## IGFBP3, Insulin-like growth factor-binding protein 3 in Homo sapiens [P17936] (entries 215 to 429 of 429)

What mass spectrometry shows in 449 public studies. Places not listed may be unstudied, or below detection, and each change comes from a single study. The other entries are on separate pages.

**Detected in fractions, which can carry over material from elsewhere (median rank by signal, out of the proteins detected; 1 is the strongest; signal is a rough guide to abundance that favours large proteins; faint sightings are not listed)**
• blood plasma, depleted of abundant proteins | #110 of 710 (24 studies, middle half 90 to 130)
• osteochondral explant culture medium, culture medium | #89 of 450 (1 study)
• SW480 cells, culture medium | #270 of 3700 (2 studies, 54 to 480)
• myotubes, culture medium | #220 of 2500 (1 study)
• blood plasma, bead-enriched proteins | #71 of 240 (1 study)
• UM-UC-3 cells, extracellular matrix | #120 of 650 (1 study)
• blood serum, depleted of abundant proteins | #120 of 580 (11 studies, middle half 80 to 130)
• MDA-MB-468 cells, culture medium | #240 of 2400 (1 study)
• skin fibroblasts, extracellular vesicles | #110 of 520 (1 study)
• J82 cells, extracellular matrix | #100 of 430 (1 study)
• Huh7 cells, culture medium | #190 of 1400 (1 study)
• dental pulp stem cells, culture medium | #240 of 2300 (1 study)
• H2228 cells, culture medium | #190 of 1300 (1 study)
• blood plasma, depleted of abundant proteins (Homo sapiens with Salmonella enterica) | #97 of 350 (1 study)
• synovial fluid, depleted of abundant proteins | #98 of 350 (1 study)
• trophectoderm stem cells, extracellular vesicles | #250 of 2300 (1 study)
• adipose-derived stem cells, culture medium | #150 of 700 (1 study)
• stem cells from human exfoliated deciduous teeth, culture medium | #260 of 2100 (1 study)
• glioblastoma cells, culture medium | #280 of 2400 (1 study)
• T24 cells, extracellular matrix | #170 of 880 (1 study)
• blood vessel organoids, secretome | #140 of 510 (1 study)
• HCC4006 cells, culture medium | #180 of 850 (1 study)
• placenta, culture medium | #140 of 490 (1 study)
• fibroblasts, culture medium | #160 of 620 (1 study)
• 3D bone model, culture medium | #320 of 2300 (1 study)
• pancreatic stellate cells, culture medium | #320 of 2100 (1 study)
• DOK cells, migrasomes | #340 of 2300 (1 study)
• aorta, heparin cation exchange peak | #320 of 1900 (1 study)
• cancer-associated myofibroblasts, culture medium | #240 of 1000 (1 study)
• urine, extracellular vesicles | #400 of 2800 (2 studies, 250 to 550)
• blood plasma, extracellular vesicles | #340 of 1700 (2 studies, 180 to 490)
• 16HBE14o- cells, extracellular vesicles | #250 of 830 (1 study)
• mesenchymal stem cells, culture medium | #280 of 950 (1 study)
• pancreatic cancer cell lines, culture medium | #500 of 2900 (2 studies, 240 to 770)
• MDA-MB-231 cells, culture medium | #490 of 2500 (2 studies, 450 to 530)
• cerebrospinal fluid, bead-enriched fraction | #400 of 1500 (1 study)
• WI-26 fibroblasts, culture medium | #500 of 2000 (1 study)
• HT-29 cells, extracellular vesicles | #550 of 2300 (1 study)
• HS-5 cells, culture medium | #500 of 1900 (1 study)
• iPSC-derived cardiac fibroblast matrix, decellularized extracellular matrix | #970 of 5700 (1 study)
• colorectal cancer cell lines, culture medium | #930 of 4100 (1 study)
• lung cancer cell lines, culture medium | #1100 of 4100 (1 study)
• A549 cells, early endosomes (Homo sapiens with Influenza A virus) | #1800 of 7400 (1 study)
• foreskin fibroblasts, cytoplasm | #1600 of 5900 (1 study)

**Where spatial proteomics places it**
• nucleus | NCI-H1568 cells, NCI-H727 cells
• plasma membrane | A549 cells

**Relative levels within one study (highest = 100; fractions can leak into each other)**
• kidney cancer cell lines 100, upper aerodigestive tract cancer cell lines 24, esophagus cancer cell lines 21, central nervous system cancer cell lines 20, down to biliary tract cancer cell lines 4
• HCC70 cells 100, HCC1937 cells 52, HCC1954 cells 36, BT-549 cells 28, down to SK-BR-3 cells 12
• HCC1143 cells 100, HCC38 cells 86, SUM149PT cells 83, CAL-51 cells 73, down to MCF7 cells 25
• HCC1937 cells 100, MDA-MB-468 cells 58, SUM185PE cells 27, MDA-MB-453 cells 26, down to HCC2157 cells 18
• SCC61 cells 100, JSQ-3 cells 3, SQ20B cells 2
• foreskin fibroblasts 100, embryoid bodies 9, induced pluripotent stem cells 4
• foreskin fibroblasts 100, embryoid bodies 25, embryonic stem cells 23
• foreskin fibroblasts 100, embryoid bodies 64, embryonic stem cells 17
• adipose-derived mesenchymal stromal cells culture medium 100, dermal fibroblasts culture medium 34, adipose-derived mesenchymal stromal cells extracellular vesicles 9, dermal fibroblasts extracellular vesicles 3
• HLF cells 100, HLE cells 73, SNU-182 cells 56, PLC/PRF/5 cells 28, down to HepG2 cells 1
• cancer-associated fibroblasts culture medium 100, colorectal cancer cell lines culture medium 31, pancreatic cancer cell lines culture medium 30, lung cancer cell lines culture medium 28
• HPAC cells 100, AsPC-1 cells 65, SW1990 cells 36
• HLF cells 100, HLE cells 74, SNU-182 cells 57, PLC/PRF/5 cells 28, down to HepG2 cells 1
• NCI-H1975 cells culture medium 100, NCI-H1437 cells culture medium 81, NCI-H23 cells culture medium 29
• fractions of blood plasma: depleted of abundant proteins 100, whole 51, extracellular vesicles 39
• SK-OV-3 cells 100, NIH:OVCAR-3 cells 36, IGROV1 cells 35
• fractions of MDA-MB-231 cells: large extracellular vesicles 100, small extracellular vesicles 15, motile vesicles 13, blebbisomes 6

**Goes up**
• human A375 melanoma cells; CR-1-31-B (10 nM, 36 h) vs DMSO: quantified only in A375 CR-1-31-B (n=4)
• human A431 epidermoid carcinoma cells; gefitinib (24 h) vs untreated, both with control siRNA: 1.7-fold (n=3)
• human A431 epidermoid carcinoma cells; gefitinib (48 h) vs untreated, both with control siRNA: 1.8-fold (n=3)
• human A431 epidermoid carcinoma cells; gefitinib (48 h) vs untreated, both with BCL6 siRNA: 1.7-fold (n=3)
• human A549 lung epithelial cells carrying an ISG15-promoter Renilla reporter (AIR cells); IFN-beta deltaS13 10x vs mock: 3.8-fold (n=3)
• human ASC/TERT1 adipose-derived mesenchymal stem cells carrying an empty vector; osteogenic induction for 14 days vs growth medium (day 0), mock control cells: quantified only in mock day 14 (n=3)
• serum from human adults depleted of abundant proteins; 4 months after COVID-19 vs acute phase: 2.8-fold (n=16)
• primary normal human bronchial epithelial cells (NHBE) grown in culture; SARS-CoV-2 infection vs mock, both vehicle-treated: 19-fold (n=6)
• human Calu-3 lung adenocarcinoma cells; ancestral SARS-CoV-2 (7 days) vs UV-inactivated ancestral virus: 1.7-fold (n=3)
• human Calu-3 lung adenocarcinoma cells; ancestral SARS-CoV-2 (7 days) vs not infected: 1.7-fold (n=3)
• human Calu-3 lung adenocarcinoma cells; alpha variant SARS-CoV-2 (7 days) vs not infected: 1.8-fold (n=3)
• human clear cell renal cell carcinoma (ccRCC) cell line cells; STBD1 siRNA knockdown vs control siRNA: 2.1-fold (n=3)
• cerebrospinal fluid from human patients; subarachnoid hemorrhage vs control: 2.4-fold (n=4)
• choroid plexus organoids grown from a human stem cell line; 1% O2 for 24 h then 24 h normoxia vs healthy normoxia: 2.7-fold (n=9)
• embryoid bodies differentiated from human hi12 iPSCs vs human hi12 induced pluripotent stem cells; embryoid bodies vs iPSCs: 2-fold (n=3)
• embryoid bodies differentiated from human HS980 embryonic stem cells vs human HS980 embryonic stem cells; embryoid body differentiation vs undifferentiated stem cells: 3.7-fold (n=3)
• human foreskin fibroblasts (HFF); 10 uM niclosamide vs DMSO: quantified only in Niclosamide 10 (n=3, technical repeats)
• human gingival fibroblasts cultured in vitro; HSV-1 infection 36 h vs 0 h: 2.6-fold (n=3)
• human gingival fibroblasts cultured in vitro; HSV-1 infection 48 h vs 0 h: 2.1-fold (n=3)
• human gingival fibroblasts cultured in vitro; HSV-1 infection 72 h vs 0 h: 2.5-fold (n=3)
• human GSC456 glioblastoma stem cells; YRDC knockdown vs control knockdown, both in high threonine medium: 2.1-fold (n=4)
• culture medium of human HaCaT keratinocytes; IL-1β vs vehicle control: 2.1-fold (n=5)
• left ventricular myocardium of adult women; non-peripartum cardiomyopathy vs healthy donors: 1.9-fold (n=4)
• human HepG2 cells; PRMT6 knockout vs wild type: 1.6-fold (n=3)
• human HepG2 cells; PRMT6 knockout vs none, both in JMJD5 knockout cells: 2.1-fold (n=3)
• human hTERT-RPE-1 cells synchronised with palbociclib; 10 h (G2) vs 0 h after release from palbociclib arrest: 1.4-fold (n=2)
• human hTERT-RPE-1 cells synchronised with palbociclib; 15 h (M/early G1) vs 0 h after release from palbociclib arrest: 1.4-fold (n=2)
• human Huh7 hepatoma cells; 10 mM FAC with copper vs untreated: 1.9-fold (n=4)
• proliferative early-passage human IMR90 lung fibroblasts; Inflachromene (5 days) vs untreated: 2.4-fold (n=3)
• proliferative early-passage human IMR90 lung fibroblasts; DMAG-17 (3 days) vs untreated: 4.1-fold (n=3)
• induced hepatocytes differentiated from human iPSCs in culture vs human induced pluripotent stem cells; induced hepatocytes vs iPSCs, both control: quantified only in iHep control (n=5)
• H9 human embryonic stem cells differentiating into induced neurons by NGN2 induction; day 4 vs day 0 of neuronal differentiation: 1.5-fold (n=2)
• H9 human embryonic stem cells differentiating into induced neurons by NGN2 induction; day 6 vs day 0 of neuronal differentiation: 1.4-fold (n=2)
• H9 human embryonic stem cells differentiating into induced neurons by NGN2 induction; day 8 vs day 0 of neuronal differentiation: 8.9-fold (n=2)
• H9 human embryonic stem cells differentiating into induced neurons by NGN2 induction; day 10 vs day 0 of neuronal differentiation: 7.8-fold (n=2)
• H9 human embryonic stem cells differentiating into induced neurons by NGN2 induction; day 12 vs day 0 of neuronal differentiation: 7.5-fold (n=2)
• decellularized extracellular matrix deposited by iPSC-derived cardiac fibroblasts; pro-fibrotic conditions (no bFGF, higher seeding density) vs control (bFGF): 11-fold (n=3)
• human induced pluripotent stem cells differentiated into keratinocytes in culture; day 17 of differentiation vs day 0: 1.8-fold (n=5)
• human induced pluripotent stem cells differentiated into keratinocytes in culture; passage 0 vs day 17 of differentiation: 4.3-fold (n=5)
• human Ff-I01 iPSCs differentiated into hepatocyte-like cells in 2D culture; day 11 of differentiation vs day 0 iPSCs: 8.6-fold (n=3)
• human Ff-I01 iPSCs differentiated into hepatocyte-like cells in 2D culture; day 13 of differentiation vs day 0 iPSCs: 11-fold (n=3)
• human K029A melanoma cells; pitavastatin (24 h) vs DMSO, in BRAF-inhibitor resistant cells: 10-fold (n=3)
• human K029A melanoma cells; chronic BRAF-inhibitor resistant vs parental, both DMSO-treated: 4.3-fold (n=3)
• human K562 chronic myeloid leukemia cells and their imatinib-resistant derivative ImR; imatinib-resistant ImR vs parental K562, both drug-free: 2-fold (n=4)
• culture medium of human kidney PDGFRβ+ mesenchymal cells; TGF-β1 (24 h) vs untreated: 3.2-fold (n=3)
• culture medium of human kidney PDGFRβ+ mesenchymal cells; TGF-β1 (48 h) vs untreated: 3.3-fold (n=3)
• culture medium of human kidney PDGFRβ+ mesenchymal cells; TGF-β1 (72 h) vs untreated: 2.8-fold (n=3)
• culture medium of human kidney PDGFRβ+ mesenchymal cells; TGF-β1 (96 h) vs untreated: 2.5-fold (n=3)
• human KM-12 colorectal cancer cells; 100 nM CG-428 (2 h) vs DMSO: 1.5-fold (n=3)
• lung tissue of non-small cell lung cancer patients; lung tumor vs normal tumor-adjacent tissue: 2.6-fold (n=25)
• conditioned medium of human LX-2 hepatic stellate cell line; TGF-β1 vs untreated: 2.3-fold (n=4)
• conditioned medium of immortalized Duchenne muscular dystrophy human myotubes; TGFb1 (20 ng/ml, 5 h) vs untreated, both with control siRNA: 3.9-fold (n=3)
• conditioned medium of immortalized Duchenne muscular dystrophy human myotubes; TGFb1 (20 ng/ml, 5 h) vs untreated, both with SETDB1 knockdown: 5.7-fold (n=3)
• human OVCAR3 ovarian cancer cells; wheldone (1 µM, 24 h) vs DMSO: 3.8-fold (n=3)
• human PaTu-8902 pancreatic cancer cells; 500 nM brequinar (7 days) vs DMSO: 1.7-fold (n=3)
• human PaTu-8902 pancreatic cancer cells; 5 uM brequinar (7 days) vs DMSO: 1.7-fold (n=3)
• human PC3 cells; compound T (48 h) vs DMSO: 2.5-fold (n=3)
• primary proximal tubular epithelial cells cultured from human kidney; hypoxia (1% O2, 24 h) vs normoxia (20% O2, 24 h): 1.5-fold (n=3)
• human ReNcell neural stem cells differentiated into neurons; day 18 vs day 0 of neuronal induction, 3D culture: 1.6-fold (n=2)
• human induced pluripotent stem cell-derived retinal pigment epithelium monolayers; 12 h after enzymatic dissociation vs undissociated monolayer: 1.4-fold (n=3)
• human induced pluripotent stem cell-derived retinal pigment epithelium monolayers; 48 h after enzymatic dissociation vs undissociated monolayer: 1.4-fold (n=3)
• human RPE1 cells arrested in G1 with palbociclib; palbociclib 6 days vs 2 days: 1.5-fold (n=3)
• human RPE1 cells arrested in G1 with palbociclib; palbociclib alone (enlarged) vs palbociclib plus Torin1 for 6 days: 2-fold (n=3)
• in vitro differentiated human SGBS adipocytes; 10 µM TCBPA vs DMSO (4 days): 1.5-fold (n=4)
• in vitro differentiated human SGBS adipocytes; 10 µM TBBPA vs DMSO (8 days): 2.4-fold (n=4)
• in vitro differentiated human SGBS adipocytes; 10 µM TCBPA vs DMSO (8 days): 2.5-fold (n=4)
• human SH-SY5Y neuroblastoma cells; differentiated vs undifferentiated, wild type: quantified only in Diff WT (n=3)
• human SH-SY5Y neuroblastoma cells; heterozygous USP7 knockout vs wild type, undifferentiated: 1.8-fold (n=3)
• human UM-Chor1 chordoma cells expressing Cas9; TBXT-inhibiting DARPin D4 vs control DARPin E3_5, both with non-targeting sgRNA: 3.3-fold (n=3)
• urine of adult people; CKD stage 5 vs healthy controls: 3.6-fold (n=6)
• urine of adult people; CKD stage 5 vs CKD stage 1: 5.1-fold (n=9)
• tissue-engineered human veins; reconditioning with whole blood vs decellularized: 5.9-fold (n=15)
• secreted proteins in culture medium of human WI-26 fibroblasts; GRASP55 knockout vs wild type: 1.8-fold (n=4)
• human WI-38 fibroblast cells; aging vs control: 6.4-fold

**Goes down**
• human 22Rv1 prostate cancer cells; PeS-9 (4 µM, 48 h) vs DMSO vehicle: 1.7-fold (n=3)
• human 22Rv1 prostate cancer cells vs human RWPE-1 benign prostate epithelial cells; 22Rv1 prostate cancer cells vs benign RWPE-1 cells, both in MEM: 17-fold (n=3)
• human A549 lung adenocarcinoma cells; bleomycin (60 ug/mL, 72 h) vs DMSO control: 1.7-fold (n=5)
• human A549 lung epithelial cells; A. baumannii outer membrane vesicles (100 μg/ml, 3 h) vs PBS: 3.7-fold (n=5)
• human A549-ACE2 cells; SARS-CoV-2 infection (24 h) vs uninfected: 3.8-fold (n=2)
• adrenal gland tissue from children; adrenocortical tumour vs normal adrenal tissue: 1.8-fold (n=32)
• primary human brain astrocytes cultured from healthy cortical tissue; SARS-CoV-2 infection vs mock: 1.4-fold (n=3)
• Top14 abundant-protein-depleted blood plasma from adult humans; COVID-19 pneumonia vs healthy donors: 3.9-fold (n=10)
• high-abundance-protein-depleted serum from adult humans; COVID-19 patients vs healthy controls: 1.5-fold (n=7)
• serum from children, depleted of the 12 most abundant proteins; sepsis vs healthy: 4.6-fold (n=8)
• serum from human adults; ARDS vs healthy controls: 2.7-fold (n=5)
• concentrated conditioned medium of human bone marrow-derived multipotent stromal cells cultured in serum-free medium; CHIR99021 plus IFN-gamma vs untreated: 1.7-fold (n=4)
• human Calu-3 cells; SARS-CoV-2 infection (24 h) vs mock: 1.9-fold (n=3)
• secreted proteins in conditioned medium of cultured human cells; STM METTL3 inhibitor vs DMSO: 1.5-fold (n=4)
• adipocytes differentiated in culture from stromal vascular fraction cells of human subcutaneous adipose tissue; rosiglitazone vs solvent control: 8.9-fold (n=7)
• secretome of human fallopian tube secretory epithelial cells expanded in culture from tubal tissue; 5 µM clomiphene citrate (24 h) vs untreated: 2.2-fold (n=3)
• human HCC827 lung adenocarcinoma cells; gefitinib-resistant HCC827/GR vs parental HCC827: 2.7-fold (n=3)
• formalin-fixed paraffin-embedded endomyocardial biopsies from human heart; ATTR amyloidosis vs AL amyloidosis: 2.1-fold (n=28)
• human Hep3B hepatoma cells with endogenous PNPLA3 (HiBiT-tagged); PNPLA3-I148M vs wild-type PNPLA3: 1.5-fold (n=8)
• human Hep3B hepatoma cells with endogenous PNPLA3 (HiBiT-tagged); PNPLA3-I148M vs wild-type PNPLA3, both treated with oleic acid for 16 h: 1.7-fold (n=8)
• human HMC3 microglial cells; narciclasine (24 h) vs DMSO: quantified only in DMSO control (n=3)
• human HMC3 microglial cells; Torin2 (24 h) vs DMSO: 13-fold (n=3)
• secretome (conditioned medium) of human Huh-7 cells; 5 uM alpha-amanitin (24 h) vs DMSO control: 2.1-fold (n=2)
• proliferative early-passage human IMR90 lung fibroblasts; serum starvation (0.01% FBS, 1 day) vs complete medium: 1.5-fold (n=3)
• H9 human embryonic stem cells differentiating into induced neurons by NGN2 induction; day 2 vs day 0 of neuronal differentiation: 1.4-fold (n=2)
• human induced pluripotent stem cells 201B7 vs human dermal fibroblasts HDF1388 in culture; iPSC 201B7 vs parental dermal fibroblasts: quantified only in Fibroblasts (n=3)
• human JMSU1 bladder cancer cells; erdafitinib-resistant vs parental: 6.1-fold (n=3)
• human K029A melanoma cells; pitavastatin plus GGPP vs pitavastatin alone, in BRAF-inhibitor resistant cells: 15-fold (n=3)
• fresh-frozen tumour tissue from patients with liver or bile duct cancers; hepatocellular carcinoma vs intrahepatic cholangiocarcinoma on normal liver: 3.3-fold (n=6)
• human LNCaP prostate cancer cells vs human RWPE-1 benign prostate epithelial cells; LNCaP prostate cancer cells vs benign RWPE-1 cells, both in MEM: quantified only in RWPE-1 MEM (n=3)
• serum-free culture medium of human MDA-MB-231 breast cancer cells; palbociclib (7 days) vs DMSO: 1.6-fold (n=3)
• primary human myotubes differentiated in culture from skeletal muscle myoblasts in serum-free medium; day 10 vs day 1 of differentiation, without IGF1: 5.9-fold (n=4)
• primary human myotubes differentiated in culture from skeletal muscle myoblasts in serum-free medium; day 10 vs day 1 of differentiation, with IGF1: 4.6-fold (n=4)
• human NCI-H1944 lung adenocarcinoma cells; IFN-γ (24 h) vs no IFN-γ, both with negative control siRNA: 1.9-fold (n=3)
• human NCI-H1944 lung adenocarcinoma cells; IFN-γ (48 h) vs no IFN-γ, both with negative control siRNA: 1.5-fold (n=3)
• human NCI-H1944 lung adenocarcinoma cells; IFN-γ (24 h) vs no IFN-γ, both with PTP4A1 siRNA: 1.5-fold (n=3)
• human PC3 prostate cancer cells vs human RWPE-1 benign prostate epithelial cells; PC3 prostate cancer cells vs benign RWPE-1 cells, both in MEM: quantified only in RWPE-1 MEM (n=3)
• human ReNcell neural stem cells differentiated into neurons; day 3 vs day 0 of neuronal induction, 3D culture: 1.4-fold (n=2)
• human RWPE-1 benign prostate epithelial cells; KSFM vs MEM culture medium in RWPE-1 cells: 11-fold (n=3)
• in vitro differentiated human SGBS adipocytes; rosiglitazone vs DMSO (8 days): 1.6-fold (n=3)
• in vitro differentiated human SGBS adipocytes; 10 µM TBBPS vs DMSO (8 days): 1.6-fold (n=4)
• human SKOV3-IP1 ovarian cancer cells; 500 nM decitabine vs untreated: 3.6-fold (n=3)
• human T-5H-FC#1 myxoid liposarcoma model cells transduced with lentiviral shRNA, grown as adherent monolayer cultures; GPX1 shRNA knockdown vs non-targeting control shRNA: 3.3-fold (n=3)
• PMA-differentiated human THP-1 macrophages; MVA infection (12 h) vs mock-infected (12 h): 2-fold (n=2)
• human VCaP prostate cancer cells after 2 days in hormone-deprived medium; 1 nM R1881 for 14 h vs DMSO: 6.2-fold (n=3)
• human VCaP prostate cancer cells after 2 days in hormone-deprived medium; 1 nM R1881 for 28 h vs DMSO: 6-fold (n=3)
• human VCaP prostate cancer cells; apalutamide vs vehicle control: 2-fold (n=2)

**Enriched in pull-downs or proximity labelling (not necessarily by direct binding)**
• newly synthesized proteins enriched by click chemistry from culture medium of human A375 melanoma cells; AHA-labeled newly synthesized protein enrichment vs methionine-only negative control, both untreated: quantified only in AHA control (n=4)
• anti-HA pull-downs from human A549 cells expressing HA-tagged viral proteins; HA-SARS-CoV-2 ORF8 pull-down vs control pull-down: quantified only in SARS2 ORF8 (n=4)
• anti-HA pull-downs from human A549 cells expressing HA-tagged viral proteins; HA-SARS-CoV ORF9b pull-down vs control pull-down: quantified only in SARS ORF9b (n=4)
• streptavidin pull-downs from human U87MG glioma cells; surface-biotinylated capture vs control capture, hypoxia: quantified only in Surface hypoxia (n=3)
• streptavidin pull-downs from human U87MG glioma cells; endocytosed biotinylated capture vs control capture, hypoxia: quantified only in Endocytosed hypoxia (n=3)

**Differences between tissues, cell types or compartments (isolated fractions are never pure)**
• Homo sapiens A549 cells; late vs early endosomes, infected without amphotericin B: 1.9-fold lower (n=3)
• guanidine-HCl extracts of thoracic aortic aneurysm tissue from patients; heparin cation exchange peak vs protein extract: 13-fold higher (n=4)
• Homo sapiens blood plasma; extracellular vesicles vs neat plasma: 4.3-fold lower (n=2, technical repeats)
• Homo sapiens culture medium; CAF secretome vs colorectal cancer cell secretome: 2.8-fold higher (n=9)
• Homo sapiens; cultured fibroblasts vs cultured keratinocytes: quantified only in fibroblasts (n=5)
• Homo sapiens; fibroblasts vs iPSCs: 23-fold higher (n=3)
• Homo sapiens; foreskin fibroblasts vs H9 embryonic stem cells: 4.4-fold higher (n=3)
• Homo sapiens; foreskin fibroblasts vs HS980 embryonic stem cells: 5.8-fold higher (n=3)
• Homo sapiens foreskin fibroblasts; nuclear vs cytoplasmic fraction, mock-infected: 1.9-fold lower (n=3)
• Homo sapiens; HLE cells vs PH5CH hepatocytes: 4.7-fold higher (n=3)
• Homo sapiens; KURAMOCHI vs NIHOVCAR3 cells: quantified only in NIHOVCAR3 (n=6)
• serum-free conditioned medium of human MRC5 lung fibroblasts; extracellular vesicle fraction vs soluble factor fraction: 7-fold lower (n=5)
• Homo sapiens; skull vs vertebra: 2.2-fold higher (n=15)
• human SW480 colorectal cancer cells; small membrane-bound remnants vs cell lysate: quantified only in SW480 sMB-R (n=3)
• Homo sapiens; whole adipose tissue vs stromal vascular fraction: 4.3-fold lower (n=7)

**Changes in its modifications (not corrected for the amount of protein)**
• S145 and/or S148 phosphorylation (P17936): differentiated human SGBS adipocytes at day 12 vs human SGBS preadipocytes; differentiated adipocytes (solvent) vs preadipocytes: 5.5-fold lower (n=4)
• S192 phosphorylation (P17936): differentiated human SGBS adipocytes at day 12; 2 µM rosiglitazone vs solvent control: 4.8-fold lower (n=4)
• S192 phosphorylation (P17936): differentiated human SGBS adipocytes at day 12 vs human SGBS preadipocytes; differentiated adipocytes (solvent) vs preadipocytes: 1.6-fold higher (n=4)
• S194 phosphorylation (P17936): differentiated human SGBS adipocytes at day 12; 2 µM rosiglitazone vs solvent control: 5.9-fold lower (n=4)
• S201 phosphorylation (P17936): human liver cancer cells; PIM3 overexpression vs control: 3.9-fold lower (n=3)
• S201 phosphorylation (P17936): differentiated human SGBS adipocytes at day 12; 2 µM rosiglitazone vs solvent control: 4.9-fold lower (n=4)
• S202 phosphorylation (P17936): differentiated human SGBS adipocytes at day 12; 2 µM rosiglitazone vs solvent control: 11-fold lower (n=4)
• S202 phosphorylation (P17936): differentiated human SGBS adipocytes at day 12 vs human SGBS preadipocytes; differentiated adipocytes (solvent) vs preadipocytes: 2.5-fold lower (n=4)
• S204 phosphorylation (P17936): differentiated human SGBS adipocytes at day 12 vs human SGBS preadipocytes; differentiated adipocytes (solvent) vs preadipocytes: 12-fold lower (n=4)
• Y186 and/or T197 phosphorylation (P17936): differentiated human SGBS adipocytes at day 12; 2 µM rosiglitazone vs solvent control: 3.7-fold lower (n=4)
• Y186 and/or T197 phosphorylation (P17936): differentiated human SGBS adipocytes at day 12 vs human SGBS preadipocytes; differentiated adipocytes (solvent) vs preadipocytes: 2.1-fold higher (n=4)